# Drosophila melanogaster Bet3 Trafficking protein particle complex subunit [Q9VSY8]

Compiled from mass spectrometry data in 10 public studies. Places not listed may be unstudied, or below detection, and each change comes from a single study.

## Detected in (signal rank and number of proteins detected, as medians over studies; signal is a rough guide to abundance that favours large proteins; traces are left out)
* prepupa  #1000 of 6900 (1 study)
* larva  #1400 of 5100 (2 studies, 930 to 1900)
* midgut  #1300 of 2400 (1 study)
* head  #2300 of 5100 (2 studies, 2000 to 2600)
* whole body  #2300 of 4900 (2 studies, 2000 to 2500)
* testis  #2800 of 5700 (1 study)
* S2R+ cells  #3000 of 4200 (1 study)

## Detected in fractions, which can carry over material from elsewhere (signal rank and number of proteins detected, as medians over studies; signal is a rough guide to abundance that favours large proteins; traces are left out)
* S2 cells, lipid droplets  #980 of 4100 (1 study)

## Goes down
* salm knockdown vs wild type, in indirect flight muscles of adult Drosophila melanogaster: 1.7x (n=2)
* Fl(2)d knockdown vs lacZ control knockdown, in Drosophila S2R+ cells: 2.1x (n=4)

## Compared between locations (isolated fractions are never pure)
* jump muscle vs flight muscle, in Drosophila melanogaster: 1.6x lower (n=2)